**Uroporphyrinogen decarboxylase (HEM12), Saccharomyces cerevisiae [P32347]**

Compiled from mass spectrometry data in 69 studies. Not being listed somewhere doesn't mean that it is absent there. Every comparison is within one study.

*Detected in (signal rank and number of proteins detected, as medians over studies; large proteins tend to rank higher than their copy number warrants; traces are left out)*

  cultured cells  rank 1100 of 3400 (64 studies, middle half 890 to 1600)
  meiotic cells  rank 1000 of 2600 (1 study)
  colonies  rank 1200 of 2500 (1 study)

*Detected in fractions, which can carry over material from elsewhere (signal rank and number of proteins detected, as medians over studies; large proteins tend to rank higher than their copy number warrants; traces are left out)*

  cultured cells, soluble fraction  rank 280 of 1800 (1 study)

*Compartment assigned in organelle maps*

  cytosol  yeast cells

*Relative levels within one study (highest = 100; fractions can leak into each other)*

  fractions of cultured cells: 50 kDa filter retentate 100, 100 kDa filter retentate 50, 30 kDa filter retentate 17
  fractions of cultured cells: cytosol 100, 12,000 g pellet 15, 3,000 g pellet 14, 6,000 g pellet 13, down to 78,000 g pellet 7

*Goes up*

  wild-type Saccharomyces cerevisiae cells grown in SCD medium | tunicamycin (4 h) vs untreated | 1.7× (n=4)
  soluble fraction of Saccharomyces cerevisiae cultures | 46 °C for 30 min vs 25 °C | 2.9× (n=3)
  Saccharomyces cerevisiae cells | 37 °C for 60 min vs 25 °C, Hsf1-depleted Msn2/4-deleted cells | 1.8× (n=3)
  clarified lysate of Saccharomyces cerevisiae BY4742 cells from log-phase culture | desiccated and rehydrated soluble fraction vs total lysate | 2× (n=3)
  whole-cell homogenate of Saccharomyces cerevisiae (strain SSY122) cells grown in SCD medium | 2 ug/ml tunicamycin (3 h) vs untreated | 1.6× (n=3)
  Saccharomyces cerevisiae cells | ethanol vs glucose as carbon source, wild type | 1.7× (n=4)
  haploid Saccharomyces cerevisiae cells grown in SCD medium | prior heat shock vs no heat shock, 1 h glucose starvation | 1.6× (n=4)

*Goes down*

  Saccharomyces cerevisiae cells | 2 h recovery vs YPE growth, wild type | 1.5× (n=3)

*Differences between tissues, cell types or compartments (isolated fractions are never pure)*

  Saccharomyces cerevisiae cells expressing Elo3 bait grown in SCD complete medium | Elo3-isolated ER membranes vs whole cell lysate | 3.3× lower (n=3)
  Saccharomyces cerevisiae cells expressing Rtn1 bait grown in SCD complete medium | Rtn1-isolated ER membranes vs whole cell lysate | 3.7× lower (n=3)